TAGLN2, Transgelin, Macaca mulatta

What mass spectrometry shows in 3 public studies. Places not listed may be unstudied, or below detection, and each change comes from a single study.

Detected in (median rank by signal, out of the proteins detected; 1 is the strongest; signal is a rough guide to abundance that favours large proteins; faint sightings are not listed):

- primary visual cortex — rank 160 of 1200 (1 study)
- entorhinal cortex — rank 180 of 1300 (1 study)
- dorsolateral prefrontal cortex — rank 240 of 1100 (1 study)
- seminal plasma — rank 820 of 1600 (1 study)

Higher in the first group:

- gestation day 110 vs day 85 — albumin-depleted amniotic fluid from pregnant rhesus macaques — 1.5-fold (n=7)
- gestation day 135 vs day 85 — albumin-depleted amniotic fluid from pregnant rhesus macaques — 1.9-fold (n=7)